**Saccharomyces cerevisiae NHA1 – Na(+)/H(+) antiporter**

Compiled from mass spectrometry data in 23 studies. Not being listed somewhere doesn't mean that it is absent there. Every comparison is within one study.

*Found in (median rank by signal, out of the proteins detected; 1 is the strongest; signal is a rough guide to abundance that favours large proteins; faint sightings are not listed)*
• cultured cells	rank 2200 of 3900 (13 studies, middle half 1900 to 2600)

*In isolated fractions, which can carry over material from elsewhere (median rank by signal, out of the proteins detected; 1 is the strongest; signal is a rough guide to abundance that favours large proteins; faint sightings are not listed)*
• cultured cells, ER membranes, Elo3 immunoisolation	rank 430 of 2100 (1 study)
• cultured cells, ER membranes, Rtn1 immunoisolation	rank 400 of 1600 (1 study)
• cultured cells, carbonate-washed membranes	rank 610 of 2900 (1 study)

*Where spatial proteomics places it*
• plasma membrane	yeast cells

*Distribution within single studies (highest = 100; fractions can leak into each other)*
• fractions of cultured cells: ER membranes, Rtn1 immunoisolation 100, carbonate-washed membranes 44, crude membranes 20, whole 11

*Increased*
• wild-type Saccharomyces cerevisiae cells grown in SCD medium | tunicamycin (4 h) vs untreated | 2× (n=4)
• wild-type Saccharomyces cerevisiae cells grown in SCD medium | tunicamycin (4 h) vs untreated, in rpn4 deletion cells | 1.6× (n=4)
• Saccharomyces cerevisiae chemostat cultures at dilution rate 0.2 per hour | nitrogen limitation (C/N 50) vs carbon limitation | 1.4× (n=2)
• Saccharomyces cerevisiae cells | 2 h recovery vs YPE growth, wild type | 1.6× (n=3)
• Saccharomyces cerevisiae cells grown on synthetic minimal glucose medium for 24 h | PMR1 deletion vs wild type | 1.3× (n=3)
• whole-cell homogenate of Saccharomyces cerevisiae (strain SSY122) cells grown in SCD medium | 2 ug/ml tunicamycin (3 h) vs untreated | 1.9× (n=3)

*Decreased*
• whole cells of Saccharomyces cerevisiae strain BY4741 | oleate vs glucose as carbon source | 2× (n=4)

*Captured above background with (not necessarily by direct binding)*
• anti-GFP pull-downs from Saccharomyces cerevisiae cells expressing GFP or GFP-Sgt1 | GFP-Sgt1 pull-down vs GFP alone, at 30 °C | 2.1× (n=4)
• anti-GFP pull-downs from Saccharomyces cerevisiae cells expressing GFP or GFP-Sgt1 | GFP-Sgt1 pull-down vs GFP alone, after heat shock at 42 °C for 30 min | 2.4× (n=4)

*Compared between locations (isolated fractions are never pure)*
• Saccharomyces cerevisiae cells expressing Elo3 bait grown in SCD complete medium | Elo3-isolated ER membranes vs whole cell lysate | 12× higher (n=3)
• Saccharomyces cerevisiae cells expressing Rtn1 bait grown in SCD complete medium | Rtn1-isolated ER membranes vs whole cell lysate | 12× higher (n=3)

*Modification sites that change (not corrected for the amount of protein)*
• S479 and/or S481 phosphorylation (Q99271): Saccharomyces cerevisiae cells grown in SD medium | 8 days of starvation vs exponential growth, both untreated | 5.9× lower (n=3)
• S479 and/or S481 phosphorylation (Q99271): Saccharomyces cerevisiae BY4741 cells | starvation vs exponential growth | 3.6× lower (n=2)
• S492 phosphorylation (Q99271): Saccharomyces cerevisiae BY4741 cells | starvation vs exponential growth | 4.8× lower (n=2)
• S523 phosphorylation (Q99271): Saccharomyces cerevisiae wild-type cells grown in synthetic dextrose complete medium | nitrogen starvation vs exponential growth, wild type | 2.4× lower (n=6)
• S565 phosphorylation (Q99271): Saccharomyces cerevisiae wild-type cells grown in synthetic dextrose complete medium | nitrogen starvation vs exponential growth, wild type | 3.5× lower (n=6)
• S566 phosphorylation (Q99271): Saccharomyces cerevisiae BY4741 cells | starvation vs exponential growth | 8.3× lower (n=2)
• S568 phosphorylation (Q99271): Saccharomyces cerevisiae cells grown in SD medium | 8 days of starvation vs exponential growth, both untreated | 15× lower (n=3)
• S568 phosphorylation (Q99271): Saccharomyces cerevisiae BY4741 cells | starvation vs exponential growth | 4.9× lower (n=2)
• S768 phosphorylation (Q99271): Saccharomyces cerevisiae cells grown in synthetic dextrose complete medium | rapamycin for 1 h vs untreated, in npr1 deletion cells | 1.8× lower (n=3)
• S768 phosphorylation (Q99271): Saccharomyces cerevisiae cells grown in SD medium | 8 days of starvation vs exponential growth, both untreated | 14× lower (n=3)
• S768 phosphorylation (Q99271): Saccharomyces cerevisiae wild-type cells grown in synthetic dextrose complete medium | nitrogen starvation vs exponential growth, wild type | 3.4× lower (n=6)
• S768 phosphorylation (Q99271): Saccharomyces cerevisiae BY4741 cells | starvation vs exponential growth | 7.1× lower (n=2)
• S774 phosphorylation (Q99271): Saccharomyces cerevisiae cells grown in SD medium | 8 days of starvation vs exponential growth, both untreated | 6.4× lower (n=3)
• S774 phosphorylation (Q99271): Saccharomyces cerevisiae BY4741 cells | starvation vs exponential growth | 6.2× lower (n=2)
• S830 phosphorylation (Q99271): Saccharomyces cerevisiae cells grown in synthetic dextrose complete medium | rapamycin for 1 h vs untreated, in npr1 deletion cells | 1.5× lower (n=3)
• S830 phosphorylation (Q99271): Saccharomyces cerevisiae wild-type cells grown in synthetic dextrose complete medium | nitrogen starvation vs exponential growth, wild type | 1.5× lower (n=6)
• S833 phosphorylation (Q99271): Saccharomyces cerevisiae wild-type cells grown in synthetic dextrose complete medium | nitrogen starvation vs exponential growth, wild type | 1.6× lower (n=6)
• T447 phosphorylation (Q99271): Saccharomyces cerevisiae wild-type cells grown in synthetic dextrose complete medium | nitrogen starvation vs exponential growth, wild type | 3.6× higher (n=6)
• T449 phosphorylation (Q99271): Saccharomyces cerevisiae wild-type cells grown in synthetic dextrose complete medium | nitrogen starvation vs exponential growth, wild type | 2.1× higher (n=6)
• T451 phosphorylation (Q99271): Saccharomyces cerevisiae wild-type cells grown in synthetic dextrose complete medium | nitrogen starvation vs exponential growth, wild type | 4.5× higher (n=6)
• T453 phosphorylation (Q99271): Saccharomyces cerevisiae wild-type cells grown in synthetic dextrose complete medium | nitrogen starvation vs exponential growth, wild type | 2.3× higher (n=6)
• T454 phosphorylation (Q99271): Saccharomyces cerevisiae wild-type cells grown in synthetic dextrose complete medium | nitrogen starvation vs exponential growth, wild type | 2.3× higher (n=6)
• T456 phosphorylation (Q99271): Saccharomyces cerevisiae wild-type cells grown in synthetic dextrose complete medium | nitrogen starvation vs exponential growth, wild type | 3.2× higher (n=6)
• T457 phosphorylation (Q99271): Saccharomyces cerevisiae wild-type cells grown in synthetic dextrose complete medium | nitrogen starvation vs exponential growth, wild type | 2.3× higher (n=6)
• T487 phosphorylation (Q99271): Saccharomyces cerevisiae BY4741 cells | starvation vs exponential growth | 3.5× lower (n=2)
• T490 phosphorylation (Q99271): Saccharomyces cerevisiae wild-type cells grown in synthetic dextrose complete medium | nitrogen starvation vs exponential growth, wild type | 2.1× higher (n=6)
• T490 phosphorylation (Q99271): Saccharomyces cerevisiae BY4741 cells | starvation vs exponential growth | 3.9× lower (n=2)
• T526 phosphorylation (Q99271): Saccharomyces cerevisiae wild-type cells grown in synthetic dextrose complete medium | nitrogen starvation vs exponential growth, wild type | 3.2× lower (n=6)
• T663 and/or S665 phosphorylation (Q99271): Saccharomyces cerevisiae BY4741 cells | starvation vs exponential growth | 1.6× lower (n=2)
• T765 phosphorylation (Q99271): Saccharomyces cerevisiae cells grown in SD medium | 8 days of starvation vs exponential growth, both untreated | 11× lower (n=3)
• T765 phosphorylation (Q99271): Saccharomyces cerevisiae wild-type cells grown in synthetic dextrose complete medium | nitrogen starvation vs exponential growth, wild type | 1.7× higher (n=6)
• T765 phosphorylation (Q99271): Saccharomyces cerevisiae BY4741 cells | starvation vs exponential growth | 6.8× lower (n=2)
• T837 phosphorylation (Q99271): Saccharomyces cerevisiae wild-type cells grown in synthetic dextrose complete medium | nitrogen starvation vs exponential growth, wild type | 1.7× lower (n=6)
• T874 phosphorylation (Q99271): Saccharomyces cerevisiae BY4741 cells | starvation vs exponential growth | 5.8× lower (n=2)
• T876 phosphorylation (Q99271): Saccharomyces cerevisiae BY4741 cells | starvation vs exponential growth | 5.8× lower (n=2)